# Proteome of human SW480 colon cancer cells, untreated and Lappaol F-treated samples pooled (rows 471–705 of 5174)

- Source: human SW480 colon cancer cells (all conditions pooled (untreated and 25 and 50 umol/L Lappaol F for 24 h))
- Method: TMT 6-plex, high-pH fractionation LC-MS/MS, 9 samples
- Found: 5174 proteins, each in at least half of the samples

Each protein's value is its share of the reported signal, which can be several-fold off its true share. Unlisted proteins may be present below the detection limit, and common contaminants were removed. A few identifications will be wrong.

- GPD2, Glycerol-3-phosphate dehydrogenase, mitochondrial — 470 ppm
- PLOD1, Procollagen-lysine,2-oxoglutarate 5-dioxygenase 1 — 470 ppm
- G3BP2, Ras GTPase-activating protein-binding protein 2 — 470 ppm
- KARS1, Lysine--tRNA ligase — 470 ppm
- SRP72, Signal recognition particle subunit SRP72 — 470 ppm
- NOP58, Nucleolar protein 58 — 470 ppm
- RAB7A, Ras-related protein Rab-7a — 470 ppm
- PPID, Peptidyl-prolyl cis-trans isomerase D — 470 ppm
- BAZ1B, Tyrosine-protein kinase BAZ1B — 470 ppm
- RAD23B, UV excision repair protein RAD23 homolog B — 460 ppm
- EPB41L2, Band 4.1-like protein 2 — 460 ppm
- SERPINH1, Serpin H1 — 460 ppm
- EXOSC10, Exosome complex component 10 — 460 ppm
- CTSD, Cathepsin D — 460 ppm
- PAPSS1, Bifunctional 3'-phosphoadenosine 5'-phosphosulfate synthase 1 — 460 ppm
- GFPT1, Glutamine--fructose-6-phosphate aminotransferase [isomerizing] 1 — 460 ppm
- GSR, Glutathione reductase, mitochondrial — 460 ppm
- JUP, Junction plakoglobin — 460 ppm
- TMOD3, Tropomodulin-3 — 460 ppm
- PRPF3, U4/U6 small nuclear ribonucleoprotein Prp3 — 460 ppm
- DDX23, Probable ATP-dependent RNA helicase DDX23 — 450 ppm
- PHGDH, D-3-phosphoglycerate dehydrogenase — 450 ppm
- FAM120A, Constitutive coactivator of PPAR-gamma-like protein 1 — 450 ppm
- SEPTIN2, Septin-2 — 450 ppm
- HDGF, Hepatoma-derived growth factor — 450 ppm
- SEPTIN9, Septin-9 — 450 ppm
- IARS2, Isoleucine--tRNA ligase, mitochondrial — 450 ppm
- PPP2CA/PPP2CB, Serine/threonine-protein phosphatase 2A catalytic subunit alpha isoform — 450 ppm
- BAIAP2, BAR/IMD domain-containing adapter protein 2 — 450 ppm
- ALDH7A1, Alpha-aminoadipic semialdehyde dehydrogenase — 450 ppm
- U2AF2, Splicing factor U2AF 65 kDa subunit — 450 ppm
- DCTN1, Dynactin subunit 1 — 450 ppm
- AHSA1, Activator of 90 kDa heat shock protein ATPase homolog 1 — 450 ppm
- TIMM44, Mitochondrial import inner membrane translocase subunit TIM44 — 450 ppm
- CNN2, Calponin-2 — 450 ppm
- BZW1, eIF5-mimic protein 2 — 440 ppm
- STAT1, Signal transducer and activator of transcription 1-alpha/beta — 440 ppm
- SEC23IP, SEC23-interacting protein — 440 ppm
- SOD1, Superoxide dismutase [Cu-Zn] — 440 ppm
- COX4I1, Cytochrome c oxidase subunit 4 isoform 1, mitochondrial — 440 ppm
- NLN, Neurolysin, mitochondrial — 440 ppm
- IGF2R, Cation-independent mannose-6-phosphate receptor — 440 ppm
- ATP5PF, ATP synthase peripheral stalk subunit F6, mitochondrial — 440 ppm
- NDUFS1, NADH-ubiquinone oxidoreductase 75 kDa subunit, mitochondrial — 440 ppm
- RNF20, E3 ubiquitin-protein ligase BRE1A — 440 ppm
- ACAT1, Acetyl-CoA acetyltransferase, mitochondrial — 440 ppm
- TXNDC5, Thioredoxin domain-containing protein 5 — 440 ppm
- AK2, Adenylate kinase 2, mitochondrial — 440 ppm
- COTL1, Coactosin-like protein — 440 ppm
- CTPS1, CTP synthase 1 — 440 ppm
- LIMA1, LIM domain and actin-binding protein 1 — 440 ppm
- EIF3M, Eukaryotic translation initiation factor 3 subunit M — 440 ppm
- HNRNPH3, Heterogeneous nuclear ribonucleoprotein H3 — 440 ppm
- EPHA2, Ephrin type-A receptor 2 — 430 ppm
- TXNRD1, Thioredoxin reductase 1, cytoplasmic — 430 ppm
- ARHGDIA, Rho GDP-dissociation inhibitor 1 — 430 ppm
- VBP1, Prefoldin subunit 3 — 430 ppm
- DDX42, ATP-dependent RNA helicase DDX42 — 430 ppm
- OPA1, Dynamin-like GTPase OPA1, mitochondrial — 430 ppm
- UBAP2L, Ubiquitin-associated protein 2-like — 430 ppm
- PSMA3, Proteasome subunit alpha type-3 — 430 ppm
- TOMM70, Mitochondrial import receptor subunit TOM70 — 430 ppm
- TXNL1, Thioredoxin-like protein 1 — 430 ppm
- RPS24, Small ribosomal subunit protein eS24 — 430 ppm
- TPD52L2, Tumor protein D54 — 430 ppm
- TCERG1, Transcription elongation regulator 1 — 430 ppm
- ABCE1, ATP-binding cassette sub-family E member 1 — 430 ppm
- CAPN2, Calpain-2 catalytic subunit — 430 ppm
- HP1BP3, Heterochromatin protein 1-binding protein 3 — 430 ppm
- TPM3, Tropomyosin alpha-3 chain — 430 ppm
- HK1, Hexokinase-1 — 430 ppm
- TJP1, Tight junction protein 1 — 430 ppm
- ECPAS, Proteasome adapter and scaffold protein ECM29 — 430 ppm
- LETM1, Mitochondrial proton/calcium exchanger protein — 420 ppm
- ADNP, Activity-dependent neuroprotector homeobox protein — 420 ppm
- DDX27, Probable ATP-dependent RNA helicase DDX27 — 420 ppm
- RPL18, Large ribosomal subunit protein eL18 — 420 ppm
- FLNC, Filamin-C — 420 ppm
- PRDX3, Thioredoxin-dependent peroxide reductase, mitochondrial — 420 ppm
- MTHFD1L, Monofunctional C1-tetrahydrofolate synthase, mitochondrial — 420 ppm
- EHD4, EH domain-containing protein 4 — 420 ppm
- LONP1, Lon protease homolog, mitochondrial — 420 ppm
- PDIA6, Protein disulfide-isomerase A6 — 420 ppm
- TPD52, Tumor protein D52 — 420 ppm
- USP5, Ubiquitin carboxyl-terminal hydrolase 5 — 420 ppm
- BUB3, Mitotic checkpoint protein BUB3 — 420 ppm
- MACF1, Microtubule-actin cross-linking factor 1, isoforms 1/2/3/4/5 — 410 ppm
- CBX3, Chromobox protein homolog 3 — 410 ppm
- DLD, Dihydrolipoyl dehydrogenase, mitochondrial — 410 ppm
- DNM2, Dynamin-2 — 410 ppm
- PPFIBP1, Liprin-beta-1 — 410 ppm
- GOT1, Aspartate aminotransferase, cytoplasmic — 410 ppm
- SMC4, Structural maintenance of chromosomes protein 4 — 410 ppm
- NHERF1, Na(+)/H(+) exchange regulatory cofactor NHE-RF1 — 410 ppm
- EEF1D, Elongation factor 1-delta — 410 ppm
- ALDH1A3, Retinaldehyde dehydrogenase 3 — 410 ppm
- ACSL3, Fatty acid CoA ligase Acsl3 — 410 ppm
- TARDBP, TAR DNA-binding protein 43 — 410 ppm
- EEF1B2, Elongation factor 1-beta — 410 ppm
- RPS16, Small ribosomal subunit protein uS9 — 410 ppm
- UGDH, UDP-glucose 6-dehydrogenase — 410 ppm
- PTK7, Inactive tyrosine-protein kinase 7 — 410 ppm
- SKP1, S-phase kinase-associated protein 1 — 410 ppm
- NQO1, NAD(P)H dehydrogenase [quinone] 1 — 410 ppm
- PDLIM5, PDZ and LIM domain protein 5 — 410 ppm
- GSS, Glutathione synthetase — 410 ppm
- SLC3A2, Amino acid transporter heavy chain SLC3A2 — 410 ppm
- UBE2N/UBE2NL, Ubiquitin-conjugating enzyme E2 N — 410 ppm
- RNPEP, Aminopeptidase B — 410 ppm
- SARNP, SAP domain-containing ribonucleoprotein — 410 ppm
- RPL26, Large ribosomal subunit protein uL24 — 400 ppm
- FUBP3, Far upstream element-binding protein 3 — 400 ppm
- WARS1, Tryptophan--tRNA ligase, cytoplasmic — 400 ppm
- ITPRID2, Protein ITPRID2 — 400 ppm
- RPL23, Large ribosomal subunit protein uL14 — 400 ppm
- ATP5PD, ATP synthase peripheral stalk subunit d, mitochondrial — 400 ppm
- LUC7L2, Putative RNA-binding protein Luc7-like 2 — 400 ppm
- PPA1, Inorganic pyrophosphatase — 400 ppm
- TNKS1BP1, 182 kDa tankyrase-1-binding protein — 400 ppm
- CARS1, Cysteine--tRNA ligase, cytoplasmic — 400 ppm
- RPL21, Large ribosomal subunit protein eL21 — 400 ppm
- RPL18A, Large ribosomal subunit protein eL20 — 400 ppm
- EIF3G, Eukaryotic translation initiation factor 3 subunit G — 400 ppm
- DNTTIP2, Deoxynucleotidyltransferase terminal-interacting protein 2 — 400 ppm
- RPSA, Small ribosomal subunit protein uS2 — 400 ppm
- PSMA1, Proteasome subunit alpha type-1 — 400 ppm
- GRB2, Growth factor receptor-bound protein 2 — 400 ppm
- CPT1A, Carnitine O-palmitoyltransferase 1, liver isoform — 400 ppm
- PFKM, ATP-dependent 6-phosphofructokinase, muscle type — 400 ppm
- G3BP1, Ras GTPase-activating protein-binding protein 1 — 400 ppm
- HMGCS1, Hydroxymethylglutaryl-CoA synthase, cytoplasmic — 400 ppm
- NCAPD2, Condensin complex subunit 1 — 390 ppm
- SART1, U4/U6.U5 tri-snRNP-associated protein 1 — 390 ppm
- LYAR, Cell growth-regulating nucleolar protein — 390 ppm
- BOP1, Ribosome biogenesis protein BOP1 — 390 ppm
- GSPT1/GSPT2, Eukaryotic peptide chain release factor GTP-binding subunit ERF3A — 390 ppm
- SDHA, Succinate dehydrogenase [ubiquinone] flavoprotein subunit, mitochondrial — 390 ppm
- NPLOC4, Nuclear protein localization protein 4 homolog — 390 ppm
- PPP1R12A, Protein phosphatase 1 regulatory subunit 12A — 390 ppm
- FBL, rRNA 2'-O-methyltransferase fibrillarin — 390 ppm
- HNRNPUL2, Heterogeneous nuclear ribonucleoprotein U-like protein 2 — 390 ppm
- PPP2R5D, Serine/threonine-protein phosphatase 2A 56 kDa regulatory subunit delta isoform — 390 ppm
- UBA6, Ubiquitin-like modifier-activating enzyme 6 — 390 ppm
- NUFIP2, FMR1-interacting protein NUFIP2 — 390 ppm
- RPL13A, Large ribosomal subunit protein uL13 — 390 ppm
- GOLGA3, Golgin subfamily A member 3 — 390 ppm
- EIF3D, Eukaryotic translation initiation factor 3 subunit D — 390 ppm
- ANXA4, Annexin A4 — 390 ppm
- CHERP, Calcium homeostasis endoplasmic reticulum protein — 390 ppm
- RPL11, Large ribosomal subunit protein uL5 — 390 ppm
- HNRNPAB, Heterogeneous nuclear ribonucleoprotein A/B — 390 ppm
- LRRC47, Leucine-rich repeat-containing protein 47 — 380 ppm
- RPAP3, RNA polymerase II-associated protein 3 — 380 ppm
- PTGES3, Prostaglandin E synthase 3 — 380 ppm
- PRDX5, Peroxiredoxin-5, mitochondrial — 380 ppm
- RNH1, Ribonuclease inhibitor — 380 ppm
- NDUFV1, NADH dehydrogenase [ubiquinone] flavoprotein 1, mitochondrial — 380 ppm
- PPL, Periplakin — 380 ppm
- VPS35, Vacuolar protein sorting-associated protein 35 — 380 ppm
- MDN1, Midasin — 380 ppm
- RRP1B, Ribosomal RNA processing protein 1 homolog B — 380 ppm
- SRP54, Signal recognition particle subunit SRP54 — 380 ppm
- FLII, Protein flightless-1 homolog — 380 ppm
- PITRM1, Presequence protease, mitochondrial — 380 ppm
- PSMD6, 26S proteasome non-ATPase regulatory subunit 6 — 380 ppm
- PPM1G, Protein phosphatase 1G — 380 ppm
- RPS14, Small ribosomal subunit protein uS11 — 380 ppm
- SNX5, Sorting nexin-5 — 380 ppm
- ADSS2, Adenylosuccinate synthetase isozyme 2 — 380 ppm
- H2AC14/H2AC12/H2AC18/…, Histone H2A type 1-J — 380 ppm
- TAF15, TATA-binding protein-associated factor 2N — 380 ppm
- CPNE3, Copine-3 — 380 ppm
- CS, Citrate synthase, mitochondrial — 380 ppm
- RAB5C, Ras-related protein Rab-5C — 380 ppm
- ABCF1, ATP-binding cassette sub-family F member 1 — 380 ppm
- EEF1A2, Elongation factor 1-alpha 2 — 380 ppm
- TUBB3, Tubulin beta-3 chain — 380 ppm
- PACSIN2, Protein kinase C and casein kinase substrate in neurons protein 2 — 380 ppm
- RPL34, Large ribosomal subunit protein eL34 — 380 ppm
- MVP, Major vault protein — 380 ppm
- XPO5, Exportin-5 — 380 ppm
- RPL12, Large ribosomal subunit protein uL11 — 380 ppm
- SSBP1, Single-stranded DNA-binding protein, mitochondrial — 380 ppm
- TXLNA, Alpha-taxilin — 370 ppm
- RBM25, RNA-binding protein 25 — 370 ppm
- PTMA, Prothymosin alpha — 370 ppm
- APEH, Acylamino-acid-releasing enzyme — 370 ppm
- DPP3, Dipeptidyl peptidase 3 — 370 ppm
- AHCTF1, Protein ELYS — 370 ppm
- NUP210, Nuclear pore membrane glycoprotein 210 — 370 ppm
- WDHD1, WD repeat and HMG-box DNA-binding protein 1 — 370 ppm
- AGPS, Alkyldihydroxyacetonephosphate synthase, peroxisomal — 370 ppm
- EIF3I, Eukaryotic translation initiation factor 3 subunit I — 370 ppm
- SON, Protein SON — 370 ppm
- ESYT1, Extended synaptotagmin-1 — 370 ppm
- RBM4/RBM4B, RNA-binding protein 4 — 370 ppm
- SUB1, Activated RNA polymerase II transcriptional coactivator p15 — 370 ppm
- FH, Fumarate hydratase, mitochondrial — 370 ppm
- TUBB, Tubulin beta chain — 370 ppm
- OSBP, Oxysterol-binding protein 1 — 370 ppm
- PSPC1, Paraspeckle component 1 — 370 ppm
- GLOD4, Glyoxalase domain-containing protein 4 — 370 ppm
- ADH5, Alcohol dehydrogenase class-3 — 370 ppm
- HEXB, Beta-hexosaminidase subunit beta — 370 ppm
- NUCB1, Nucleobindin-1 — 370 ppm
- MTA2, Metastasis-associated protein MTA2 — 370 ppm
- DDX19A/DDX19B, ATP-dependent RNA helicase DDX19A — 370 ppm
- SLC25A3, Solute carrier family 25 member 3 — 370 ppm
- CTNND1, Catenin delta-1 — 370 ppm
- GNL2, Nucleolar GTP-binding protein 2 — 370 ppm
- CDC5L, Cell division cycle 5-like protein — 370 ppm
- MCMBP, Mini-chromosome maintenance complex-binding protein — 370 ppm
- RPL9, Large ribosomal subunit protein uL6 — 360 ppm
- EHD1, EH domain-containing protein 1 — 360 ppm
- RPL6, Large ribosomal subunit protein eL6 — 360 ppm
- PGM1, Phosphoglucomutase-1 — 360 ppm
- RHOA, Transforming protein RhoA — 360 ppm
- SNX2, Sorting nexin-2 — 360 ppm
- DNAJC9, DnaJ homolog subfamily C member 9 — 360 ppm
- RNF40, E3 ubiquitin-protein ligase BRE1B — 360 ppm
- TTC1, Tetratricopeptide repeat protein 1 — 360 ppm
- IDH3A, Isocitrate dehydrogenase [NAD] subunit alpha, mitochondrial — 360 ppm
- NSUN2, RNA cytosine C(5)-methyltransferase NSUN2 — 360 ppm
- NRDC, Nardilysin — 360 ppm
- UBR5, E3 ubiquitin-protein ligase UBR5 — 360 ppm
- HGS, Hepatocyte growth factor-regulated tyrosine kinase substrate — 360 ppm
- DBN1, Drebrin — 360 ppm
- PES1, Pescadillo homolog — 360 ppm
- SRSF6, Serine/arginine-rich splicing factor 6 — 360 ppm
- MTREX, Exosome RNA helicase MTR4 — 360 ppm
- AIMP1, Aminoacyl tRNA synthase complex-interacting multifunctional protein 1 — 360 ppm
- SMU1, WD40 repeat-containing protein SMU1 — 360 ppm
- S100A10, Protein S100-A10 — 360 ppm
- PSMD11, 26S proteasome non-ATPase regulatory subunit 11 — 360 ppm
- PSME1, Proteasome activator complex subunit 1 — 360 ppm